trap-3 (TRanslocon-Associated Protein), Caenorhabditis elegans

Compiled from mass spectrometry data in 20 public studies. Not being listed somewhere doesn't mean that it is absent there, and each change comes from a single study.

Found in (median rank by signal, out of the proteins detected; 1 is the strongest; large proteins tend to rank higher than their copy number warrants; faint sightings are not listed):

- young adult; rank 610 of 4900 (3 studies, 430 to 2800)
- intestine; rank 500 of 2100 (1 study)
- whole animal; rank 830 of 5500 (2 studies, 780 to 870)
- whole body; rank 920 of 5100 (4 studies, 420 to 1600)
- L4 larva; rank 600 of 1700 (1 study)
- whole organism; rank 1100 of 4800 (4 studies, 250 to 1900)
- larva; rank 980 of 3300 (1 study)
- gonad; rank 1200 of 2500 (1 study)
- dauer larva; rank 1600 of 3100 (1 study)

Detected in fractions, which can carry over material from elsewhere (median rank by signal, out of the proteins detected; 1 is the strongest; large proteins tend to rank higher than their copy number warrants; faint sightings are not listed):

- whole-animal lysate, insoluble fraction; rank 730 of 2700 (1 study)
- whole animal, insoluble fraction; rank 1100 of 3900 (1 study)

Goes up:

- adult day 10 vs adult day 5 [single whole adult Caenorhabditis elegans worms]: 2-fold (n=10)
- L3 larvae (exiting dauer) vs dauer larvae [whole daf-2(e1370) mutant Caenorhabditis elegans larvae]: 3.3-fold (n=3)
- daf-2(e1370) vs wild type, both at day 15 of adulthood [whole adult C. elegans worms]: 1.6-fold (n=4)

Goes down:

- adult day 5 vs adult day 1 [single whole adult Caenorhabditis elegans worms]: 1.6-fold (n=11)
- UV-B (60 mJ/cm2, 6 h) vs mock treatment [whole L1 larvae of Caenorhabditis elegans (wild type N2)]: 3.4-fold (n=5)
- UV-B (60 mJ/cm2, 6 h) vs mock treatment [whole L1 larvae of Caenorhabditis elegans lin-52(n771) mutants]: 2.7-fold (n=5)
- day 6 vs day 0, wild type [insoluble protein aggregates from Caenorhabditis elegans]: 1.5-fold (n=3)
- added Sip1 vs no added chaperone [insoluble fraction of lysate from non-synchronized hsp-17 deletion Caenorhabditis elegans heated at 37 °C]: 7.2-fold (n=4)
- day 15 vs day 1 of adulthood, wild type [whole adult C. elegans worms]: 1.7-fold (n=4)
- cisplatin (300 ug/ml, 6 h) vs untreated [1-day-old adult Caenorhabditis elegans wild-type worms]: 1.8-fold (n=4)

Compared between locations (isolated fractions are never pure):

- gonad vs intestine, single-worm tissue [Caenorhabditis elegans]: 6.1-fold lower (n=6)
- gonad vs intestine, tissue pooled from five worms [Caenorhabditis elegans]: 8.1-fold lower (n=4)
- gonad vs intestine [Caenorhabditis elegans]: 7.5-fold lower (n=3)